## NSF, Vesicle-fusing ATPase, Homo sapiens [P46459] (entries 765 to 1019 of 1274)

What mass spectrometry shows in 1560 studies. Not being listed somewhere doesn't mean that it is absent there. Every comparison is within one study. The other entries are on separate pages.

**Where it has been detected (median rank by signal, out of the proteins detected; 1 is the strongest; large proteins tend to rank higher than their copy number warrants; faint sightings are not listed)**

ACH-3P cells [no. 1100 of 2600 (1 study)]
alveoli [no. 780 of 1400 (1 study)]
SK-MEL-2 cells [no. 1700 of 6600 (1 study)]
saliva (microbial community with Homo sapiens) [no. 780 of 1400 (1 study)]
CD4+ CAR-T cells [no. 1500 of 5100 (1 study)]
HT-1080 cells [no. 1500 of 5000 (5 studies, 400 to 1700)]
epidermis of skin equivalent [no. 1300 of 3700 (1 study)]
epidermis [no. 1000 of 2300 (3 studies, 530 to 1400)]
pluripotent stem cells [no. 1600 of 5600 (1 study)]
HFF cells infected with parasites (Toxoplasma gondii with Homo sapiens) [no. 1400 of 4000 (1 study)]
HSB-2 cells [no. 1200 of 3300 (1 study)]
MCF7-TR cells [no. 760 of 1300 (1 study)]
activated CD4+ T cells [no. 1300 of 3400 (1 study)]
heart left ventricle [no. 1600 of 5500 (3 studies, 1100 to 2100)]
CD8+ T cells [no. 1100 of 2600 (3 studies, 930 to 1100)]
jejunal mucosa [no. 1700 of 6400 (1 study)]
MKN cells [no. 1000 of 2200 (1 study)]
keratinocytes [no. 1400 of 4200 (5 studies, 860 to 1900)]
MCF10A cells [no. 1500 of 4500 (10 studies, middle half 1300 to 1600)]
skeletal muscle [no. 1000 of 2300 (14 studies, middle half 970 to 1200)]
C3A cells [no. 1300 of 3400 (1 study)]
differentiated SH-SY5Y cells [no. 800 of 1300 (1 study)]
cardiac organoids [no. 1600 of 5200 (2 studies, 1300 to 1900)]
HPAC cells [no. 1100 of 2400 (3 studies, 930 to 1100)]
T24 cells [no. 1200 of 3000 (3 studies, 560 to 1500)]
cerebrospinal fluid [no. 850 of 1500 (2 studies, 800 to 900)]
imBMEP-A cells [no. 1300 of 3500 (1 study)]
aortic smooth muscle cells [no. 1600 of 5300 (1 study)]
surgical drain fluid [no. 930 of 1700 (1 study)]
soleus muscle [no. 1500 of 4700 (2 studies, 1100 to 2000)]
RPTEC/TERT1 cells [no. 1300 of 3300 (2 studies)]
lung alveoli [no. 940 of 1700 (1 study)]
hepatocyte-like cells [no. 1300 of 3300 (1 study)]
amniotic fluid cells [no. 1100 of 2200 (2 studies, 930 to 1200)]
SK-MEL-239 cells [no. 1600 of 4700 (1 study)]
EBC-1 cells [no. 1900 of 7100 (1 study)]
left ventricle [no. 1600 of 5000 (5 studies, 1200 to 1700)]
muscle-tendon tissue [no. 1300 of 3000 (1 study)]
air-liquid interface bronchial epithelial cultures (Homo sapiens with Rhinovirus C) [no. 1000 of 1900 (1 study)]
menstrual blood-derived mesenchymal stem cells [no. 840 of 1300 (1 study)]
head and neck squamous cell carcinoma tumor [no. 2300 of 9200 (1 study)]
temporal artery [no. 1500 of 4200 (1 study)]
AMO-1 cells [no. 1500 of 3900 (2 studies, 1400 to 1600)]
hepatocyte spheroids [no. 1300 of 3200 (3 studies, 1200 to 1500)]
liver microtissues [no. 870 of 1300 (1 study)]
right ventricle myocardium [no. 1200 of 2600 (1 study)]
interventricular septum [no. 1800 of 5400 (1 study)]
H1944 cells [no. 1200 of 2700 (1 study)]
left atrial appendage [no. 1100 of 2200 (1 study)]
C-33 A cells [no. 880 of 1400 (1 study)]
BT40 cells [no. 1600 of 4600 (1 study)]
SiHa cells [no. 920 of 1400 (1 study)]
N/TERT keratinocytes [no. 1700 of 4700 (1 study)]
lung airway cells [no. 940 of 1500 (1 study)]
143B cells [no. 1600 of 4500 (1 study)]
iPSC-derived cardiomyocyte differentiation culture [no. 1600 of 4400 (1 study)]
NT2-D1 cells [no. 1700 of 4800 (1 study)]
EGI-1 cells [no. 1900 of 5800 (1 study)]
blood serum [no. 900 of 1300 (1 study)]
epithelial cells [no. 1300 of 2900 (1 study)]
H1975 cells [no. 1400 of 3000 (1 study)]
occipital artery [no. 1600 of 4200 (1 study)]
intrahepatic cholangiocarcinoma cell lines [no. 1300 of 2700 (1 study)]
pancreatic cancer cell lines [no. 1500 of 3500 (1 study)]
OMM2.5 cells [no. 1500 of 3400 (1 study)]
aortic valve [no. 1600 of 3800 (1 study)]
type 2 skeletal muscle fibers [no. 1200 of 1900 (1 study)]
iPS cells [no. 1600 of 3800 (4 studies, 1500 to 1800)]
hematopoietic stem cells [no. 1600 of 3500 (1 study)]
SeAx cells [no. 1600 of 3500 (1 study)]
Hs 766T cells [no. 1400 of 2700 (1 study)]
OKF6/TERT1 cells [no. 1700 of 4100 (1 study)]
esophageal epithelium [no. 1400 of 2500 (1 study)]
NCI-H292 cells [no. 1200 of 2000 (1 study)]
alveolar type 2 epithelial cells [no. 1400 of 2600 (1 study)]
heart [no. 1800 of 4200 (3 studies, 1700 to 2300)]
endometrium [no. 1700 of 4000 (1 study)]
glomerulus [no. 1200 of 1900 (3 studies, 850 to 1200)]
kidney organoids [no. 1700 of 3800 (2 studies, 1200 to 2300)]
A431/CCKBR cells [no. 1700 of 3500 (1 study)]
left ventricle myocardium [no. 1500 of 2700 (1 study)]
type 1 skeletal muscle fibers [no. 1200 of 1900 (1 study)]
Huh7 cells (Homo sapiens with Dengue virus) [no. 1200 of 1800 (1 study)]
skin tumor [no. 2300 of 6500 (1 study)]
C1R cells [no. 1400 of 2200 (1 study)]
786-O cells [no. 1300 of 1900 (2 studies, 1100 to 1400)]
femoral artery [no. 1800 of 3600 (1 study)]
BeWo b30 cells [no. 1900 of 4000 (1 study)]
lymph node [no. 1400 of 2000 (1 study)]
NLF cells [no. 1800 of 3600 (1 study)]
JSQ-3 cells [no. 1800 of 3300 (1 study)]
amnion [no. 1400 of 2100 (1 study)]
melanoma tumor [no. 1700 of 2700 (1 study)]
prostate tumor orthograft (Homo sapiens with Mus musculus) [no. 1800 of 3000 (1 study)]
SCC61 cells [no. 1900 of 3300 (1 study)]
HCT-15 cells [no. 2500 of 5900 (2 studies, 1300 to 3700)]
HPDE cells [no. 1600 of 2500 (1 study)]
intestine [no. 1700 of 2600 (1 study)]
HBEC3-KT cells [no. 2200 of 4600 (1 study)]
right atrial appendage [no. 2100 of 3900 (1 study)]
WPMY-1 cells [no. 1900 of 3100 (1 study)]
myocardium [no. 1800 of 2800 (1 study)]
SQ20B cells [no. 2100 of 3200 (1 study)]
HGEK-16 gingival keratinocytes (Homo sapiens with Aggregatibacter actinomycetemcomitans) [no. 2200 of 3300 (1 study)]
HGEK-16 gingival keratinocytes (Homo sapiens with Aggregatibacter aphrophilus) [no. 2200 of 3300 (1 study)]
HGEK-16 gingival keratinocytes (Homo sapiens with Aggregatibacter aphrophilus with Aggregatibacter actinomycetemcomitans) [no. 2200 of 3300 (1 study)]
teratoma [no. 2300 of 3400 (1 study)]
ChiPS4 cells [no. 2600 of 3900 (1 study)]
mammary xenograft tumor (Homo sapiens with Mus musculus) [no. 4800 of 8100 (1 study)]

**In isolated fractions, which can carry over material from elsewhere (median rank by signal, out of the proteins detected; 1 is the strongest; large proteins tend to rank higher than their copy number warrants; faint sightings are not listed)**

angular gyrus, sarkosyl-insoluble fraction [no. 6 of 7500 (1 study)]
angular gyrus, Sarkosyl-soluble fraction [no. 7 of 4000 (1 study)]
cerebral cortex, synaptoneurosomes [no. 21 of 5400 (1 study)]
brain, sarkosyl-insoluble fraction [no. 17 of 2500 (1 study)]
cerebral cortex, insoluble fraction [no. 14 of 1200 (1 study)]
frontal cortex, extracellular matrix [no. 21 of 900 (1 study)]
spinal cord, synaptoneurosomes [no. 54 of 5500 (1 study)]
parietal cortex, extracellular matrix [no. 21 of 590 (1 study)]
K562 cells, lysosomes [no. 59 of 3700 (1 study)]
PC-3 cells, membranes [no. 68 of 4600 (1 study)]
HEK293T cells, microsomes [no. 82 of 6400 (1 study)]
iPSC-derived cortical neurons, insoluble fraction [no. 68 of 3200 (1 study)]
substantia nigra pars compacta, neuromelanin granules [no. 43 of 1200 (1 study)]
brain microvessels, microvessels [no. 57 of 1600 (1 study)]
cerebral cortex, sarkosyl-insoluble fraction [no. 63 of 1800 (1 study)]
brain white matter, myelin [no. 100 of 4600 (1 study)]
subventricular zone, extracellular matrix [no. 43 of 700 (1 study)]
middle frontal gyrus, membranes [no. 68 of 1700 (1 study)]
cerebral cortex, synaptosomes [no. 51 of 840 (1 study)]
fibroblasts, organelles [no. 160 of 6700 (1 study)]
frontal cortex, sarkosyl-insoluble fraction [no. 78 of 1400 (2 studies, 41 to 110)]
spinal cord, insoluble fraction [no. 54 of 690 (1 study)]
brain, extracellular matrix [no. 73 of 1200 (1 study)]
cerebral cortex, microvessels [no. 160 of 6100 (1 study)]
Ewing sarcoma xenograft tumors, plasma membrane (Homo sapiens with Mus musculus) [no. 100 of 1800 (1 study)]
HEK293T cells, REEP5-positive ER membrane vesicles [no. 140 of 3700 (1 study)]
fibroblasts, organelles (Homo sapiens with Murine respirovirus) [no. 200 of 6700 (1 study)]
KE-37 cells, centrosomes [no. 130 of 3000 (1 study)]
white matter, extracellular vesicles [no. 160 of 3500 (1 study)]
retinal pigment epithelium, mitochondria-enriched fraction [no. 180 of 4100 (1 study)]
NGP cells, plasma membrane [no. 230 of 5500 (1 study)]
K562 cells, lysosomal insoluble fraction [no. 190 of 3600 (1 study)]
red blood cells, membranes [no. 110 of 1100 (1 study)]
prefrontal cortex, large extracellular vesicles [no. 110 of 1100 (1 study)]
A549 cells, late endosomes (Homo sapiens with Influenza A virus) [no. 310 of 7200 (1 study)]
hippocampus, extracellular matrix [no. 81 of 500 (1 study)]
RT4 cells, amyloid fraction [no. 130 of 1300 (1 study)]
kidney organoids, cell surface [no. 70 of 350 (1 study)]
fibroblasts, cytosol (Homo sapiens with Murine respirovirus) [no. 300 of 5900 (1 study)]
cingulate gyrus, sarkosyl-insoluble fraction [no. 140 of 1100 (1 study)]
fibroblasts, cytosol [no. 330 of 6100 (1 study)]
MOLM-13 cells, mitochondria [no. 200 of 2100 (1 study)]
iPSC-derived motor neurons, synaptosomes [no. 250 of 3300 (1 study)]
A549 cells, early endosomes (Homo sapiens with Influenza A virus) [no. 380 of 7400 (1 study)]
substantia nigra, synaptosomes [no. 150 of 1100 (1 study)]
fetal cortex cerebroids, insoluble extracellular matrix fraction [no. 230 of 2500 (1 study)]
retina, RIPA buffer extract [no. 330 of 4600 (1 study)]
substantia nigra, neuromelanin granules [no. 200 of 1800 (1 study)]
rhabdomyosarcoma cells, membranes [no. 330 of 4500 (1 study)]
Huh7 cells, cytoplasm [no. 390 of 5700 (1 study)]
metastatic melanoma tissue, extracellular vesicles [no. 420 of 6000 (1 study)]
HEK293 cells, soluble fraction [no. 360 of 4300 (1 study)]
NBL-S cells, plasma membrane [no. 390 of 4800 (1 study)]
RPE1 cells, chromatin [no. 380 of 4600 (1 study)]
neuroblastoma xenograft, plasma membrane [no. 370 of 4300 (1 study)]
brain, extracellular vesicles [no. 280 of 2400 (2 studies, 130 to 440)]
K562 cells, NP-40-soluble fraction [no. 430 of 5400 (1 study)]
HBEC34-KT cells, culture medium [no. 420 of 5000 (1 study)]
SH-SY5Y cells, plasma membrane [no. 410 of 4600 (1 study)]
frontal cortex, high-speed pellet [no. 200 of 1100 (1 study)]
retina, lysis buffer extract [no. 400 of 4400 (1 study)]
SK-BR-3 cells, membranes [no. 310 of 2500 (1 study)]
glioblastoma cells, mitochondria-associated membranes [no. 540 of 7500 (1 study)]
PLB-985 cells, extracellular vesicles [no. 250 of 1500 (1 study)]
U2OS cells, mitochondria [no. 290 of 2100 (1 study)]
PLB-985 cells, extracellular vesicles (Homo sapiens with Aspergillus fumigatus) [no. 250 of 1500 (1 study)]
fibroblasts, mitochondria [no. 320 of 2300 (1 study)]
seminal plasma, extracellular vesicles [no. 310 of 2200 (1 study)]
Expi293F cells, extracellular vesicles [no. 360 of 2900 (1 study)]
Kelly cells, plasma membrane [no. 390 of 3400 (1 study)]
caudate nucleus, extracellular vesicles [no. 200 of 840 (1 study)]
HEK293F cells, cytoplasm [no. 520 of 5700 (1 study)]
K562 cells, mitochondria [no. 380 of 3100 (1 study)]
fetal cortex cerebroids, soluble ECM fraction [no. 370 of 2800 (1 study)]
HCT116 cells, membranes [no. 390 of 3100 (2 studies, 370 to 400)]
MCF7 cells, membrane and organelle fraction [no. 300 of 1800 (1 study)]
retina, extracellular vesicles [no. 260 of 1300 (1 study)]
MOLM-14 cells, extracellular vesicles [no. 380 of 2800 (1 study)]
plasma cells, cell surface [no. 430 of 3500 (1 study)]
adipocytes, mitochondria [no. 320 of 2000 (1 study)]
IMR-5 cells, plasma membrane [no. 500 of 4500 (1 study)]
MDA-MB-231 cells, membranes [no. 500 of 4300 (1 study)]
HepG2 cells, mitochondria [no. 310 of 1700 (1 study)]
PNT2 cells, membranes [no. 420 of 3000 (1 study)]
NB-EBC1 cells, plasma membrane [no. 550 of 5000 (1 study)]
frontal cortex, aggregate-depleted supernatant [no. 310 of 1500 (1 study)]
IMR-90 cells, lysosomes [no. 290 of 1300 (1 study)]
NCI-H358 cells in decellularized lung scaffold, extracellular matrix extract (Homo sapiens with Rattus norvegicus) [no. 430 of 3000 (1 study)]
HEK293T cells, lysosomes [no. 420 of 2700 (1 study)]
HCT116 cells, cytoplasm [no. 420 of 2700 (1 study)]
HEK293T cells, extracellular vesicles [no. 520 of 4200 (1 study)]
Jurkat cells, extracellular vesicles [no. 560 of 4600 (1 study)]
IMR-90 cells, insoluble fraction [no. 710 of 7300 (1 study)]
appendix, lysosome-enriched fraction [no. 390 of 2100 (1 study)]
HEK293 cells, mitochondria [no. 500 of 3400 (5 studies, 170 to 620)]
THP-1 macrophages, lipid droplets [no. 340 of 1600 (1 study)]
liver, microsomes [no. 530 of 3800 (1 study)]
LNCaP cells, extracellular vesicles [no. 540 of 3800 (1 study)]
hippocampus, extracellular vesicles [no. 260 of 870 (1 study)]
engineered vascular tissue, ECM-enriched extract (guanidine) [no. 770 of 7800 (1 study)]
U2OS cells, SDS-insoluble fraction [no. 280 of 1000 (1 study)]
MIA PaCa-2 cells, membranes [no. 420 of 2300 (1 study)]
HCT116 cells, nucleus [no. 570 of 4100 (2 studies, 500 to 640)]
HEK293F cells, microsomes [no. 530 of 3500 (1 study)]
HEK293T cells, gel filtration complex fractions [no. 350 of 1500 (1 study)]
MRC-5 cells, membranes [no. 480 of 2800 (1 study)]
T128 cells, cell surface [no. 480 of 2800 (1 study)]
SK-N-BE(2)-C cells, plasma membrane [no. 660 of 4900 (1 study)]
RPMI 8226 cells, cell surface [no. 510 of 2900 (2 studies, 460 to 560)]
primary NK cells, extracellular vesicles [no. 400 of 1700 (1 study)]
HEK293 cells, nucleoplasm [no. 580 of 3700 (2 studies, 520 to 640)]
MDA-MB-231 cells, culture medium [no. 520 of 3000 (1 study)]
SHEP21N cells, membranes [no. 540 of 3200 (1 study)]
virions (Human betaherpesvirus 5 with Homo sapiens) [no. 470 of 2300 (2 studies, 430 to 500)]
breast adipose tissue, extracellular vesicles [no. 460 of 2300 (1 study)]
fibroblasts, nucleus [no. 800 of 6600 (1 study)]
iPSC-derived astrocytes, extracellular vesicles (Homo sapiens with JC polyomavirus) [no. 590 of 3600 (1 study)]
K562 cells, mitochondria insoluble fraction [no. 510 of 2700 (1 study)]
HT-1197 cells, amyloid fraction [no. 380 of 1500 (1 study)]
PC-3 cells, extracellular vesicles [no. 480 of 2300 (2 studies, 290 to 670)]
myotubes, culture medium [no. 500 of 2500 (1 study)]
foreskin fibroblasts, cytoplasm [no. 770 of 5900 (1 study)]
iPSC-derived astrocytes, extracellular vesicles [no. 610 of 3600 (1 study)]
ARPE-19 cells, early endosomes [no. 510 of 2600 (1 study)]
LAPC-4 cells, extracellular vesicles [no. 760 of 5600 (1 study)]
PANC-1 cells, extracellular vesicles [no. 510 of 2500 (1 study)]
engineered vascular tissue, soluble extract [no. 920 of 8100 (1 study)]
fibroblasts, nucleus (Homo sapiens with Murine respirovirus) [no. 840 of 6600 (1 study)]
bronchial epithelial cells, mucus [no. 660 of 4000 (1 study)]
ARPE-19 cells, late endosomes [no. 510 of 2400 (1 study)]
fetal cortex cerebroids, cellular CHAPS-soluble fraction [no. 550 of 2700 (1 study)]
nasal epithelial cells, mucus [no. 660 of 4000 (1 study)]
KOPN-8 cells, cell surface [no. 490 of 2100 (1 study)]
U937 cells, culture medium [no. 490 of 2100 (1 study)]
BEL-1 cells, cell surface [no. 520 of 2300 (1 study)]
neutrophils, cytosol [no. 420 of 1500 (1 study)]
NCCIT cells, membranes [no. 640 of 3400 (1 study)]
vascular smooth muscle cells, extracellular vesicles [no. 690 of 3900 (1 study)]
MCF-7 cells, extracellular vesicles [no. 540 of 2400 (2 studies, 480 to 600)]
MDA-MB-231 cells, sheddome supernatant [no. 510 of 2100 (1 study)]
AMO-1 cells, cell surface [no. 560 of 2400 (2 studies, 560 to 570)]
MDA-MB-231 cells, extracellular vesicles [no. 530 of 2000 (1 study)]
hippocampus, RIPA buffer extract [no. 760 of 4200 (1 study)]
MIHA cells, extracellular vesicles [no. 500 of 1800 (1 study)]
L363 cells, cell surface [no. 650 of 3000 (1 study)]
fibroblasts, mitochondria-enriched membranes [no. 670 of 3100 (1 study)]